**Snx5, Sorting nexin-5, Mus musculus [Q9D8U8] (entries 1 to 208 of 416)**

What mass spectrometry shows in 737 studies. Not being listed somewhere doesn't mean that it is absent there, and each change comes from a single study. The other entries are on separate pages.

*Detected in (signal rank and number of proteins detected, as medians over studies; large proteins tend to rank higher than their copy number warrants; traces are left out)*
  liver endothelial cells [#43 of 4100 (1 study)]
  liver sinusoidal endothelial cells [#71 of 6500 (1 study)]
  dorsal root ganglion macrophages [#92 of 1900 (1 study)]
  B cells [#230 of 6000 (3 studies, 140 to 870)]
  Hoxb8-derived macrophages [#220 of 5100 (2 studies, 170 to 270)]
  spleen B cells [#240 of 5900 (2 studies, 200 to 280)]
  macrophages [#230 of 5500 (2 studies, 200 to 260)]
  peritoneal exudate cells [#240 of 4700 (1 study)]
  CGR8 cells [#270 of 6000 (1 study)]
  immortalized bone marrow-derived macrophages [#230 of 4400 (5 studies, 220 to 810)]
  alveolar macrophages [#240 of 4000 (1 study)]
  preosteoclasts [#280 of 5600 (1 study)]
  activated B cells [#350 of 7800 (2 studies, 290 to 410)]
  immortalized macrophages [#230 of 3400 (2 studies, 190 to 270)]
  bone marrow-derived macrophages [#240 of 3600 (13 studies, middle half 220 to 310)]
  B16 cells [#320 of 5600 (1 study)]
  peritoneal macrophages [#370 of 6800 (1 study)]
  cultured microglia [#410 of 7000 (1 study)]
  bone marrow-derived dendritic cells (Mus musculus with Murine coronavirus) [#260 of 2600 (1 study)]
  N9 microglia [#410 of 6300 (1 study)]
  kidney glomerulus [#510 of 8800 (1 study)]
  spinal cord macrophages [#540 of 8400 (1 study)]
  peritoneal mast cells [#410 of 4700 (1 study)]
  marginal zone B cells [#430 of 4900 (1 study)]
  splenic marginal zone B cells [#440 of 4900 (1 study)]
  microglia [#470 of 5600 (10 studies, middle half 370 to 740)]
  bone marrow-derived macrophages (Mus musculus with Mycobacterium avium) [#290 of 2100 (1 study)]
  MutuDC cells [#510 of 6400 (1 study)]
  pre-B cells [#380 of 3000 (2 studies)]
  skin fibroblasts [#510 of 5400 (1 study)]
  bone marrow-derived dendritic cells [#370 of 2900 (2 studies, 290 to 450)]
  RAW264.7 cells [#500 of 4900 (5 studies, 260 to 1100)]
  lens fiber cells [#350 of 2300 (1 study)]
  tenocytes [#590 of 6200 (1 study)]
  IMG microglial cells [#660 of 7700 (2 studies, 430 to 900)]
  BV-2 cells [#600 of 6000 (5 studies, 450 to 1200)]
  RAW264.7 cells (Mus musculus with Streptococcus suis) [#410 of 2800 (1 study)]
  J774A.1 cells [#630 of 5900 (1 study)]
  splenic red pulp macrophages [#660 of 6400 (1 study)]
  spleen [#650 of 6300 (12 studies, middle half 520 to 800)]
  blastocyst [#530 of 4200 (5 studies, 260 to 880)]
  abscess interface (Mus musculus with Staphylococcus aureus) [#410 of 2200 (1 study)]
  preCFU-E bone marrow progenitors [#590 of 4400 (1 study)]
  lymph node T cells [#770 of 7000 (1 study)]
  glomeruli [#910 of 9700 (1 study)]
  B16-F10 cells [#790 of 7400 (1 study)]
  bone marrow pro/pre-B cells [#600 of 4200 (1 study)]
  reticulocytes [#420 of 2000 (1 study)]
  blood progenitor cells [#850 of 8300 (1 study)]
  lung fibroblasts [#800 of 7100 (1 study)]
  kidney abscess (Mus musculus with Staphylococcus aureus) [#440 of 2100 (1 study)]
  E0771 cells [#750 of 6000 (1 study)]
  diaphragm [#760 of 6100 (1 study)]
  epididymal white adipose tissue [#680 of 4800 (5 studies, 370 to 1100)]
  pancreatic cancer organoids [#700 of 5100 (1 study)]
  pluripotent stem cells [#830 of 7000 (1 study)]
  subcutaneous white adipose tissue [#780 of 6100 (3 studies, 420 to 960)]
  MIN6 cells [#750 of 5600 (2 studies, 77 to 1400)]
  bone marrow monocytes [#650 of 4100 (1 study)]
  cardiac endothelial cells [#470 of 2100 (1 study)]
  natural killer cells [#690 of 4600 (2 studies, 570 to 810)]
  fetal liver HSPCs [#650 of 3800 (1 study)]
  lens [#610 of 3100 (2 studies, 580 to 630)]
  BMA3.1A7 cells [#820 of 5500 (1 study)]
  monocytic MDSCs [#480 of 1900 (1 study)]
  pericytes [#780 of 5000 (1 study)]
  intestine [#960 of 7600 (3 studies, 560 to 1700)]
  AML cells [#830 of 5600 (1 study)]
  gonadal white adipocytes [#1000 of 7600 (1 study)]
  calvarial osteoblasts [#800 of 4800 (1 study)]
  fibroblasts [#930 of 6400 (2 studies, 800 to 1100)]
  spinal cord stem cell cultures [#820 of 4900 (1 study)]
  paw skin [#980 of 6900 (2 studies, 940 to 1000)]
  embryo head [#1000 of 7400 (1 study)]
  preMegE bone marrow progenitors [#770 of 4200 (1 study)]
  iKras PDAC cells [#860 of 5100 (1 study)]
  LLC cells [#900 of 5500 (1 study)]
  gastruloids [#870 of 5000 (1 study)]
  forebrain [#1100 of 7600 (1 study)]
  mast cells [#1000 of 6600 (1 study)]
  Ba/F3 cells [#890 of 4900 (3 studies, 660 to 1400)]
  muscle satellite cells [#660 of 2700 (1 study)]
  cytotoxic T cells [#1000 of 6600 (5 studies, 830 to 1400)]
  C2C12 cells [#990 of 6100 (2 studies, 890 to 1100)]
  Hoxb8-FL cells [#660 of 2600 (1 study)]
  activated splenocytes [#920 of 5000 (1 study)]
  embryonic stem cells [#920 of 4900 (26 studies, middle half 680 to 1000)]
  3T3-L1 adipocytes [#720 of 3000 (1 study)]
  astrocytes [#1100 of 6800 (2 studies, 510 to 1700)]
  subcutaneous adipose tissue [#1100 of 6200 (2 studies, 910 to 1200)]
  liver-recruited macrophages [#910 of 4600 (1 study)]
  osteoclasts [#790 of 3400 (1 study)]
  Th2 cells [#1200 of 7200 (2 studies, 640 to 1700)]
  lung tumor-derived cells [#590 of 1800 (1 study)]
  hematopoietic progenitor cells [#1100 of 6600 (1 study)]
  femur [#1100 of 6200 (1 study)]
  Pfa1 embryonic fibroblasts [#620 of 1900 (1 study)]
  cultured hippocampal neurons [#940 of 4400 (1 study)]
  CD4+ T cells [#1200 of 6600 (8 studies, middle half 950 to 1500)]
  thalamus [#1300 of 8800 (1 study)]
  hepatoma cells [#1300 of 8600 (1 study)]
  neuroblastoma tumor [#1300 of 8200 (2 studies, 1100 to 1500)]
  peripheral nerve [#790 of 2900 (1 study)]
  pancreatic islets [#1100 of 5900 (5 studies, 840 to 1900)]
  synovial fluid [#650 of 2000 (1 study)]
  midbrain [#1000 of 5100 (1 study)]
  adipose tissue [#1200 of 6500 (1 study)]
  sperm [#990 of 4600 (2 studies, 940 to 1000)]
  cecum [#960 of 4200 (1 study)]
  kidney medullary cells [#960 of 4200 (1 study)]
  ML-1 cells [#1200 of 7000 (1 study)]
  CD8+ T cells [#1200 of 6500 (15 studies, middle half 840 to 1400)]
  spermatocytes [#1300 of 7000 (1 study)]
  gonadal adipose tissue [#1200 of 6400 (1 study)]
  distal colon [#1200 of 6000 (1 study)]
  naive CD8+ T cells [#1000 of 4700 (2 studies, 890 to 1200)]
  spleen T cells [#890 of 3300 (1 study)]
  prefrontal cortex [#1200 of 5600 (4 studies, 990 to 2000)]
  glomerular endothelial cells [#980 of 4000 (1 study)]
  pancreatic epithelial cells [#1100 of 5400 (1 study)]
  Hepa 1-6 cells [#1200 of 6100 (2 studies, 680 to 1700)]
  MH22a cells [#1200 of 6300 (1 study)]
  morula [#890 of 3300 (3 studies, 380 to 2200)]
  embryo [#1200 of 5700 (1 study)]
  intestinal villus [#510 of 1000 (1 study)]
  lung [#1100 of 5000 (21 studies, middle half 890 to 1400)]
  kidney tubules [#1200 of 6100 (2 studies, 1200 to 1300)]
  tendon [#860 of 3000 (2 studies, 860 to 870)]
  lung neutrophils [#1000 of 4000 (2 studies, 580 to 1400)]
  cortical astrocytes [#1300 of 6500 (1 study)]
  posterior presomitic mesoderm [#1400 of 7400 (1 study)]
  head [#1200 of 5800 (1 study)]
  visceral adipose tissue [#1300 of 6300 (2 studies, 850 to 1800)]
  cancer-associated fibroblasts [#1200 of 5500 (1 study)]
  pelvis [#1300 of 6100 (1 study)]
  leukemia stem cells [#1300 of 6100 (2 studies, 970 to 1600)]
  primary myoblasts [#1200 of 5000 (2 studies, 1000 to 1300)]
  dentate gyrus [#1100 of 4700 (1 study)]
  kidney [#1200 of 5100 (26 studies, middle half 1000 to 1400)]
  intestinal smooth muscle [#520 of 960 (1 study)]
  forearm bone [#1300 of 6400 (1 study)]
  somites [#1400 of 7500 (1 study)]
  anterior presomitic mesoderm [#1500 of 7500 (1 study)]
  large intestine [#1400 of 7300 (1 study)]
  proximal colon [#1300 of 5900 (1 study)]
  colon epithelium (Mus musculus with Citrobacter rodentium) [#1400 of 6300 (1 study)]
  renal proximal tubule cells [#770 of 2000 (1 study)]
  ear dermis [#760 of 2000 (1 study)]
  ileum [#1300 of 6100 (1 study)]
  small cell lung cancer cells [#1300 of 5700 (1 study)]
  blood myeloid cells [#1300 of 6000 (1 study)]
  T-cell blasts [#1100 of 4100 (1 study)]
  right atrium [#1300 of 5500 (2 studies)]
  Pfa1 cells [#1100 of 4100 (1 study)]
  liver [#1200 of 4800 (88 studies, middle half 860 to 1400)]
  brain endothelial cells [#1100 of 4300 (5 studies, 910 to 1700)]
  Hoxb8 progenitor cells [#1200 of 4800 (1 study)]
  podocytes [#1300 of 5500 (2 studies)]
  retinal progenitor cells [#1200 of 4700 (1 study)]
  CT26 cells [#810 of 2100 (1 study)]
  alveolar type 2 cells [#1100 of 3700 (1 study)]
  bEnd.3 cells [#1300 of 5300 (2 studies, 870 to 1700)]
  LSK hematopoietic stem and progenitor cells [#700 of 1500 (1 study)]
  forepaw [#1100 of 3500 (1 study)]
  thoracic aorta [#1600 of 7900 (1 study)]
  cortical GFP-negative cells [#1100 of 3900 (2 studies, 790 to 1500)]
  left atrium [#1300 of 5300 (2 studies)]
  sciatic nerve [#1200 of 4500 (5 studies, 530 to 1500)]
  cerebrospinal fluid [#980 of 2800 (1 study)]
  hypothalamus [#1500 of 6200 (6 studies, 960 to 2100)]
  primary hepatocytes [#1300 of 4900 (2 studies, 1200 to 1400)]
  muscle-tendon junction [#1100 of 3400 (1 study)]
  pancreatic ductal adenocarcinoma xenograft (Homo sapiens with Mus musculus) [#990 of 2800 (1 study)]
  intestinal organoids [#1300 of 4600 (3 studies, 1200 to 1600)]
  bone marrow [#1200 of 4400 (4 studies, 900 to 1400)]
  embryonic fibroblasts [#1300 of 4800 (26 studies, middle half 1000 to 1700)]
  colonic mucus [#730 of 1500 (1 study)]
  kidney cortex [#780 of 1700 (2 studies, 460 to 1100)]
  NIH-3T3 cells [#1300 of 4900 (7 studies, 1100 to 3100)]
  jejunum [#1400 of 5400 (3 studies, 1300 to 2400)]
  colon epithelial cells [#1300 of 4700 (5 studies, 1000 to 1700)]
  muscle stem cells [#1500 of 5900 (2 studies, 1200 to 1700)]
  pancreas [#1600 of 7000 (3 studies, 1200 to 1600)]
  CLU177 cells [#1200 of 4100 (1 study)]
  heart left ventricle [#1300 of 4600 (4 studies, 740 to 1500)]
  Th17 cells [#1300 of 4600 (2 studies, 1000 to 1600)]
  AML12 cells [#1200 of 4100 (3 studies, 1100 to 1600)]
  neural progenitor cells [#1300 of 4600 (2 studies, 1300 to 1400)]
  thymus [#1700 of 7800 (3 studies, 1300 to 1800)]
  cortex [#1400 of 5400 (2 studies, 1300 to 1600)]
  glomerulus [#1400 of 5100 (4 studies, 550 to 2100)]
  back skin [#1200 of 3600 (1 study)]
  bone marrow neutrophils [#1300 of 4200 (1 study)]
  neocortex [#1400 of 5100 (1 study)]
  nucleus accumbens [#1500 of 5400 (1 study)]
  colon [#1100 of 3300 (12 studies, middle half 960 to 1200)]
  circle of Willis [#1300 of 4000 (1 study)]
  T cells [#1400 of 5100 (4 studies, 780 to 2100)]
  hepatocellular carcinoma tumor [#660 of 1100 (1 study)]
  small intestine [#1600 of 6000 (2 studies, 1400 to 1700)]
  quadriceps muscle [#1400 of 4700 (2 studies, 1300 to 1400)]
  calvaria [#1400 of 4600 (1 study)]
  cecal submucosal edema [#920 of 2100 (1 study)]
  lung tumor [#1400 of 5000 (2 studies, 1100 to 1700)]
  cerebral cortex [#1400 of 5000 (13 studies, middle half 1200 to 1900)]
  back skin dermis [#880 of 1900 (1 study)]
  sublingual gland [#1300 of 3900 (1 study)]
  lineage-negative bone marrow cells [#1300 of 4000 (1 study)]